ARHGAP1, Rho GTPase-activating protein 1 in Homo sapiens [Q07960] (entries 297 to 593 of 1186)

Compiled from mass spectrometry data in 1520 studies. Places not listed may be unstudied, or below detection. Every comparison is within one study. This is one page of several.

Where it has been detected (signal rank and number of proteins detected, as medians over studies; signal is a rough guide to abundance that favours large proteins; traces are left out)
colon submucosa/wall	rank 610 of 3000 (1 study)
KURAMOCHI cells	rank 800 of 5100 (1 study)
A375 cells	rank 840 of 5600 (16 studies, middle half 610 to 940)
A375R cells	rank 840 of 5600 (1 study)
trophectoderm stem cells	rank 620 of 3000 (1 study)
iPSC-derived microglia	rank 780 of 4800 (4 studies, 530 to 860)
iPSC-derived macrophages	rank 760 of 4500 (4 studies, 640 to 940)
pericytes (Homo sapiens with Severe acute respiratory syndrome coronavirus 2)	rank 910 of 6500 (1 study)
left atrial appendage	rank 520 of 2200 (1 study)
chorionic villi	rank 380 of 1100 (2 studies, 320 to 440)
cortical organoids	rank 790 of 4900 (4 studies, 520 to 1300)
SNU-475 cells	rank 360 of 1000 (1 study)
UPMD2 cells	rank 640 of 3200 (1 study)
colorectal adenoma	rank 820 of 5200 (2 studies, 670 to 960)
adipocytes	rank 690 of 3700 (2 studies, 680 to 700)
UT-7 cells	rank 870 of 5900 (1 study)
pluripotent stem cells	rank 860 of 5600 (1 study)
A549 cells	rank 900 of 6200 (32 studies, middle half 790 to 1000)
NB4 cells	rank 800 of 4900 (2 studies, 620 to 970)
parietal cortex	rank 690 of 3700 (1 study)
Hep3B2.1-7 cells	rank 930 of 6600 (1 study)
prostate	rank 580 of 2500 (4 studies, 320 to 880)
KCNR cells	rank 1100 of 8700 (1 study)
temporal lobe	rank 700 of 3800 (1 study)
fibroblasts	rank 870 of 5700 (6 studies, 290 to 1500)
placental villi	rank 650 of 3200 (1 study)
Huh-7 Lunet cells	rank 600 of 2700 (1 study)
placenta	rank 460 of 1600 (3 studies, 350 to 920)
UPMM2 cells	rank 630 of 3000 (1 study)
pancreatic cancer cell lines	rank 680 of 3500 (1 study)
amnion	rank 530 of 2100 (1 study)
blood	rank 360 of 950 (3 studies, 340 to 1500)
HT-1080 cells	rank 820 of 5000 (5 studies, 490 to 1000)
bone marrow-derived mesenchymal stromal cells	rank 300 of 650 (1 study)
LM3 cells	rank 850 of 5300 (1 study)
BT-549 cells	rank 900 of 5900 (4 studies, 530 to 1400)
CD8+ T cell clones	rank 620 of 2800 (1 study)
glioma stem cells	rank 980 of 7000 (3 studies, 700 to 1300)
A2780 cells	rank 920 of 6100 (4 studies, 750 to 1100)
iPSC-derived midbrain dopaminergic neurons	rank 980 of 6800 (2 studies, 650 to 1300)
PeTa cells	rank 720 of 3700 (1 study)
C3A cells	rank 700 of 3400 (1 study)
visceral adipose tissue	rank 560 of 2300 (3 studies, 280 to 690)
myoblasts	rank 620 of 2700 (2 studies, 610 to 620)
regulatory T cells	rank 660 of 3100 (1 study)
meningioma	rank 480 of 1600 (2 studies, 370 to 580)
skin tumor	rank 960 of 6500 (1 study)
NCH82 cells	rank 610 of 2600 (1 study)
KG-1 cells	rank 930 of 6000 (1 study)
peripheral blood leukocytes	rank 760 of 4100 (1 study)
MCF-7 cells	rank 780 of 4200 (35 studies, middle half 640 to 1000)
macrophages	rank 720 of 3600 (2 studies, 700 to 740)
OPM-2 cells	rank 1100 of 8100 (1 study)
NCI-H1568 cells	rank 1000 of 7200 (1 study)
circulating osteoprogenitor cells	rank 640 of 2900 (1 study)
umbilical vein endothelial cells	rank 880 of 5400 (5 studies, 840 to 1400)
naive T cells	rank 890 of 5400 (1 study)
HFE145 cells	rank 590 of 2400 (1 study)
gingiva	rank 460 of 1400 (1 study)
kidney endothelial cells	rank 1100 of 8500 (1 study)
mature scar	rank 460 of 1400 (1 study)
midbrain organoids	rank 810 of 4400 (2 studies, 580 to 1000)
HGEK-16 gingival keratinocytes (Homo sapiens with Aggregatibacter aphrophilus with Aggregatibacter actinomycetemcomitans)	rank 710 of 3300 (1 study)
decidua	rank 530 of 1900 (1 study)
HEL92.1.7 cells	rank 940 of 5800 (1 study)
right atrial appendage	rank 770 of 3900 (1 study)
fibroblasts (Homo sapiens with human cytomegalovirus)	rank 1000 of 6600 (1 study)
1BR3-hTERT cells	rank 1100 of 7400 (1 study)
glioblastoma	rank 720 of 3400 (8 studies, middle half 560 to 900)
1321N1 cells	rank 1300 of 11000 (1 study)
cultured cancer cells	rank 1100 of 8300 (1 study)
honeycomb cyst airway	rank 740 of 3500 (1 study)
SK-N-SH cells (Homo sapiens with West Nile virus)	rank 700 of 3200 (1 study)
heart left ventricle	rank 690 of 3100 (5 studies, 240 to 1300)
22Rv1 cells	rank 890 of 5100 (8 studies, middle half 760 to 1800)
H1299 cells	rank 1100 of 7300 (3 studies, 930 to 1200)
frontal cortex	rank 740 of 3500 (6 studies, 660 to 1800)
epidermis	rank 590 of 2300 (3 studies, 480 to 720)
RPTEC/TERT1 cells	rank 720 of 3300 (2 studies, 710 to 730)
CA1 region of hippocampus	rank 910 of 5300 (1 study)
ES-2 cells	rank 870 of 4800 (1 study)
LS180 cells	rank 1300 of 11000 (1 study)
lung	rank 710 of 3200 (10 studies, middle half 650 to 750)
SK-HEP-1 cells	rank 760 of 3600 (1 study)
bone marrow	rank 780 of 3800 (2 studies, 500 to 1100)
liver endothelial cells	rank 1200 of 8400 (1 study)
endometrium	rank 790 of 4000 (1 study)
esophagus	rank 660 of 2800 (6 studies, 190 to 1100)
MEL202 R625G-DEG cells	rank 1100 of 7900 (1 study)
acute myeloid leukemia cells	rank 820 of 4300 (1 study)
OECM-1 cells	rank 1000 of 6700 (1 study)
lung endothelial cells	rank 1200 of 8500 (1 study)
drain fluid	rank 490 of 1500 (1 study)
kidney tubulointerstitium	rank 1100 of 6800 (1 study)
A431/CCKBR cells	rank 760 of 3500 (1 study)
right ventricle myocardium	rank 660 of 2600 (1 study)
microglia	rank 1100 of 7200 (1 study)
Ishikawa cells	rank 940 of 5400 (2 studies, 850 to 1000)
induced pluripotent stem cells	rank 1100 of 7200 (19 studies, middle half 810 to 1200)
perirhinal cortex	rank 900 of 4900 (1 study)
MCF7-TR cells	rank 460 of 1300 (1 study)
KG-1a cells	rank 1000 of 6000 (1 study)
SK-MEL-239 cells	rank 880 of 4700 (1 study)
HGEK-16 gingival keratinocytes	rank 720 of 3100 (1 study)
H226 cells	rank 730 of 3100 (1 study)
stratum corneum	rank 770 of 3500 (1 study)
PLB-985 cells	rank 1000 of 5900 (1 study)
CD4+ T cells	rank 940 of 5200 (4 studies, 500 to 2800)
Hs 578T cells	rank 980 of 5600 (2 studies, 420 to 1500)
red blood cells	rank 370 of 800 (4 studies, 240 to 400)
WPMY-1 cells	rank 730 of 3100 (1 study)
iPSC-derived astrocytes	rank 1100 of 6800 (4 studies, 880 to 2000)
A549 cells (Homo sapiens with Severe acute respiratory syndrome coronavirus 2)	rank 840 of 4100 (4 studies, 640 to 1600)
cardiac endothelial cells	rank 1200 of 8400 (1 study)
NUGC-4 cells	rank 640 of 2300 (1 study)
entorhinal cortex	rank 930 of 4800 (1 study)
CD8+ CAR-T cells	rank 1100 of 6400 (1 study)
IGROV1 cells	rank 960 of 5200 (1 study)
pancreatic stellate cells	rank 700 of 2800 (2 studies, 520 to 890)
RMG-1 cells	rank 680 of 2500 (1 study)
brain microvascular endothelial cells	rank 940 of 4900 (5 studies, 680 to 2100)
bronchial epithelial cells	rank 820 of 3700 (3 studies, 380 to 830)
CD3+ T cells	rank 750 of 3100 (1 study)
intermediate monocytes	rank 870 of 4100 (1 study)
gastric tumor tissue	rank 520 of 1500 (1 study)
conventional CD4+ T cells	rank 740 of 3000 (1 study)
hippocampus	rank 880 of 4100 (4 studies, 650 to 1000)
skull	rank 880 of 4200 (2 studies, 810 to 960)
UPMM3 cells	rank 770 of 3200 (1 study)
astrocytes	rank 860 of 4000 (3 studies, 610 to 1000)
enteroids	rank 1100 of 6300 (1 study)
intrahepatic cholangiocarcinoma cell lines	rank 700 of 2700 (1 study)
SQ20B cells	rank 780 of 3200 (1 study)
HL-60 cells	rank 1000 of 5400 (5 studies, 800 to 1300)
trophectoderm-like cells	rank 1300 of 8600 (1 study)
pancreas	rank 930 of 4500 (5 studies, 660 to 2900)
GP2d cells	rank 1100 of 6200 (1 study)
ocular surface	rank 550 of 1600 (1 study)
hESC-derived organoids	rank 1200 of 7200 (1 study)
UM-UC-3 cells	rank 890 of 4100 (2 studies, 760 to 1000)
renal proximal tubular epithelial cells	rank 1200 of 7500 (1 study)
HPNE cells	rank 980 of 4900 (1 study)
iPS cells	rank 800 of 3400 (5 studies, 560 to 920)
uterosacral ligament	rank 410 of 870 (1 study)
Calu-3 cells	rank 1200 of 7400 (2 studies, 720 to 1700)
SK-N-SH cells (Homo sapiens with Japanese encephalitis virus)	rank 790 of 3200 (1 study)
A549-ACE2 cells	rank 1100 of 5700 (3 studies, 800 to 2000)
KM12C cells	rank 1100 of 6800 (1 study)
U937 cells	rank 1000 of 5400 (6 studies, 670 to 1300)
A549-ACE2 cells (Homo sapiens with Severe acute respiratory syndrome coronavirus 2)	rank 1100 of 5700 (3 studies, 690 to 1900)
ChiPS4 cells	rank 870 of 3900 (1 study)
blood outgrowth endothelial cells	rank 1300 of 8300 (1 study)
SW480 cells	rank 1100 of 6700 (8 studies, middle half 990 to 1400)
skull bone marrow	rank 930 of 4300 (1 study)
renal proximal tubular epithelial cells (Homo sapiens with BK polyomavirus)	rank 1200 of 7500 (1 study)
CFPAC-1 cells	rank 660 of 2200 (2 studies, 620 to 700)
kidney	rank 780 of 3100 (8 studies, middle half 720 to 890)
SH-SY5Y cells	rank 1200 of 7100 (15 studies, middle half 960 to 1300)
nasal mucosa	rank 700 of 2400 (2 studies, 410 to 980)
lung microvascular endothelial cells	rank 960 of 4600 (1 study)
melanoma tumor	rank 740 of 2700 (1 study)
786-O cells	rank 620 of 1900 (2 studies, 600 to 650)
lymph node	rank 640 of 2000 (1 study)
JSQ-3 cells	rank 820 of 3300 (1 study)
NT2 cells	rank 1100 of 6100 (2 studies, 1100 to 1200)
high-grade glioma	rank 840 of 3500 (2 studies, 630 to 1100)
neuroepithelial stem cells	rank 820 of 3200 (1 study)
colon goblet cells	rank 1200 of 6800 (1 study)
T24 cells	rank 950 of 4400 (4 studies, 700 to 1200)
arterial media	rank 370 of 670 (1 study)
kidney tubules	rank 1000 of 5000 (1 study)
HFFF2 cells (Homo sapiens with Human betaherpesvirus 5)	rank 1200 of 6800 (1 study)
PC-3 cells	rank 1100 of 5800 (10 studies, middle half 970 to 1500)
MDA-MB-468 cells	rank 1100 of 5600 (5 studies, 1000 to 2600)
brain endothelial cells	rank 1300 of 8500 (1 study)
monocyte-derived macrophages	rank 900 of 3900 (10 studies, middle half 660 to 1200)
low-grade serous ovarian carcinoma cell lines	rank 1100 of 5500 (1 study)
LNCaP AI cells	rank 1200 of 6700 (1 study)
transplanted colon organoids	rank 1000 of 4700 (1 study)
92-1 cells	rank 790 of 2900 (1 study)
H4 cells	rank 1000 of 5100 (1 study)
olfactory bulb	rank 800 of 3000 (2 studies, 590 to 1000)
endothelial colony forming cells	rank 1300 of 8300 (1 study)
HLE-B3 cells	rank 1000 of 4600 (1 study)
myotubes	rank 740 of 2500 (3 studies, 610 to 830)
HMy2.C1R cells	rank 1300 of 7700 (1 study)
SCC61 cells	rank 850 of 3300 (1 study)
A549-ACE2 cells (Homo sapiens with Severe acute respiratory syndrome-related coronavirus)	rank 1100 of 5700 (1 study)
Hs68 cells	rank 500 of 1200 (1 study)
U2OS cells	rank 1000 of 5000 (19 studies, middle half 770 to 1400)
iPSC-derived cardiomyocyte differentiation culture	rank 970 of 4400 (1 study)
heart	rank 780 of 2800 (5 studies, 600 to 1600)
LN-18 cells	rank 700 of 2300 (1 study)
OV81.2 cells	rank 1300 of 7200 (1 study)
endothelial cells	rank 970 of 4300 (1 study)
middle temporal gyrus	rank 840 of 3200 (1 study)
SCC13 cells	rank 980 of 4400 (1 study)
aortic endothelial cells	rank 1200 of 6100 (2 studies, 860 to 1500)
pluripotent stem cell-derived neurons	rank 950 of 4100 (1 study)
Hs 766T cells	rank 730 of 2400 (2 studies, 630 to 820)
SCaBER cells	rank 1100 of 5400 (1 study)
triple-negative breast cancer cells	rank 710 of 2300 (1 study)
DU145 cells	rank 1200 of 6200 (2 studies, 1100 to 1200)
KM12SM cells	rank 1200 of 6700 (1 study)
olfactory mucosa	rank 870 of 3300 (1 study)
SK-MEL-28 cells	rank 1600 of 11000 (1 study)
lens	rank 450 of 880 (2 studies, 380 to 510)
saliva	rank 440 of 860 (2 studies, 280 to 610)
dentate gyrus	rank 1100 of 4900 (1 study)
2102Ep cells	rank 850 of 3200 (1 study)
BT-20 cells	rank 1200 of 6000 (2 studies, 730 to 1600)
MDA-MB-231 cells	rank 1000 of 4500 (37 studies, middle half 790 to 1300)
lung alveoli	rank 620 of 1700 (1 study)
iPSC-derived astrocytes (Homo sapiens with JC polyomavirus)	rank 1300 of 7600 (1 study)
pancreatic duct-like organoids	rank 1100 of 5200 (2 studies, 870 to 1300)
uterine fluid	rank 750 of 2400 (1 study)
upper respiratory tract swabs (Homo sapiens with Severe acute respiratory syndrome coronavirus 2)	rank 530 of 1200 (1 study)
WM239A cells	rank 1300 of 7200 (1 study)
HaCaT cells	rank 860 of 3200 (8 studies, middle half 660 to 1200)
intestinal organoid monolayers (Homo sapiens with microbial community)	rank 1200 of 6300 (1 study)
medulla-derived Silk-Ovarioids	rank 370 of 580 (1 study)
U1 cells (Homo sapiens with Human immunodeficiency virus 1)	rank 1200 of 6400 (1 study)
pancreatic ductal adenocarcinoma cells	rank 580 of 1400 (1 study)
low-grade serous ovarian cancer cells	rank 890 of 3400 (1 study)
BEAS-2B cells	rank 1100 of 5100 (2 studies, 920 to 1300)
143B cells	rank 1000 of 4500 (1 study)
A549-hACE2 cells	rank 1300 of 6700 (1 study)
Burkitt lymphoma tumor	rank 1100 of 4900 (1 study)
SW620 cells	rank 1200 of 6500 (5 studies, 830 to 1900)
MCF10A cells	rank 1000 of 4500 (10 studies, middle half 920 to 1500)
A549-hACE2 cells (Homo sapiens with Severe acute respiratory syndrome coronavirus 2)	rank 1300 of 6700 (1 study)
colon cancer cells	rank 1200 of 6100 (1 study)
anus	rank 780 of 2600 (1 study)
blastocyst	rank 1200 of 5800 (1 study)
NCI-H1650 cells	rank 900 of 3300 (1 study)
THP-1 macrophages (Homo sapiens with Vaccinia virus)	rank 1300 of 7200 (1 study)
nasal epithelium ALI culture (Homo sapiens with Severe acute respiratory syndrome coronavirus 2)	rank 1000 of 4300 (1 study)
jejunal mucosa	rank 1300 of 6400 (1 study)
iPSC-derived neurons	rank 1300 of 6800 (6 studies, 930 to 1800)
HFFF-TERT fibroblasts (Homo sapiens with Human betaherpesvirus 5)	rank 1300 of 7000 (2 studies, 1200 to 1400)
Panc-1 cells	rank 1200 of 5600 (8 studies, middle half 1100 to 1300)
myocardium	rank 840 of 2800 (1 study)
Caco-2 cells (Homo sapiens with Severe acute respiratory syndrome coronavirus 2)	rank 1100 of 5100 (4 studies, 1000 to 1400)
A549 cells (Homo sapiens with Human adenovirus C serotype 5)	rank 1200 of 5600 (1 study)
NCI-H838 cells	rank 890 of 3100 (1 study)
HUVEC-CS cells	rank 1200 of 5900 (1 study)
U251 cells	rank 1200 of 5400 (3 studies, 680 to 1200)
OE33 cells	rank 1100 of 4600 (2 studies, 800 to 1300)
tumor-associated macrophages	rank 1100 of 4700 (2 studies, 740 to 1400)
AMO-1 cells	rank 1200 of 5300 (1 study)
SK-N-SH cells (Homo sapiens with Severe acute respiratory syndrome coronavirus 2)	rank 1100 of 4600 (1 study)
TEX cells	rank 1300 of 6800 (1 study)
HUVEC	rank 1300 of 6300 (6 studies, 750 to 1400)
Patu-T cells	rank 840 of 2800 (1 study)
kidney cortex	rank 900 of 3100 (3 studies, 660 to 1000)
testis	rank 1000 of 3900 (2 studies, 670 to 1300)
SNU-423 cells	rank 1300 of 6600 (1 study)
breast lobules	rank 480 of 900 (1 study)
air-liquid interface bronchial epithelial cultures (Homo sapiens with Rhinovirus C)	rank 700 of 1900 (1 study)
urothelial cells (Homo sapiens with BK polyomavirus)	rank 1400 of 7500 (1 study)
thrombus	rank 680 of 1800 (2 studies, 420 to 940)
monocyte-derived dendritic cells	rank 740 of 2100 (1 study)
metastatic pancreatic ductal adenocarcinoma tumor	rank 1300 of 7000 (1 study)
HBEC3-KT cells	rank 1100 of 4600 (1 study)
HEK293A cells	rank 1100 of 4400 (1 study)
N/TERT-1 keratinocytes	rank 1300 of 6900 (1 study)
urothelial tumor cells	rank 990 of 3700 (1 study)
intervertebral disc	rank 610 of 1400 (1 study)
NCI-H2030 cells	rank 1200 of 5600 (2 studies, 1100 to 1400)
SK-N-SH cells	rank 940 of 3300 (1 study)
tonsil	rank 980 of 3600 (2 studies, 950 to 1000)
induced neurons	rank 1300 of 5900 (5 studies, 880 to 2700)
SW1463 cells	rank 1500 of 8600 (1 study)
RPMI-8226 cells	rank 1300 of 6200 (2 studies, 820 to 1800)
granulosa cells	rank 1000 of 4000 (4 studies, 460 to 1100)
liver	rank 1100 of 4700 (20 studies, middle half 970 to 1400)
urothelial cells	rank 1400 of 7500 (1 study)
nasal epithelium ALI culture	rank 1100 of 4300 (1 study)
Huh7 cells	rank 1400 of 7000 (12 studies, middle half 1200 to 2000)
BT40 cells	rank 1100 of 4600 (1 study)
stem cell-derived cerebral organoids	rank 1200 of 5600 (1 study)
Jurkat cells	rank 1300 of 5900 (18 studies, middle half 1000 to 1500)
teratoma	rank 980 of 3400 (1 study)
Caco-2 cells	rank 1200 of 4900 (6 studies, 480 to 3300)
kidney organoids	rank 1000 of 3800 (2 studies, 950 to 1100)
RD cells	rank 1500 of 7700 (2 studies, 900 to 2100)
QH cells	rank 1000 of 3500 (1 study)
intestine	rank 820 of 2400 (2 studies, 500 to 1100)
fibroblasts (Homo sapiens with Murine respirovirus)	rank 1400 of 7300 (1 study)
MKN45 cells	rank 830 of 2400 (1 study)
luminal progenitor cells	rank 1300 of 5800 (1 study)
substantia nigra	rank 960 of 3200 (4 studies, 450 to 1300)
craniopharyngioma	rank 1000 of 3600 (1 study)
reticulocytes	rank 580 of 1200 (1 study)
cultured breast cell line	rank 1400 of 6900 (1 study)
hematopoietic stem cells	rank 1000 of 3500 (1 study)
NB1 cells	rank 1600 of 8300 (2 studies, 790 to 2300)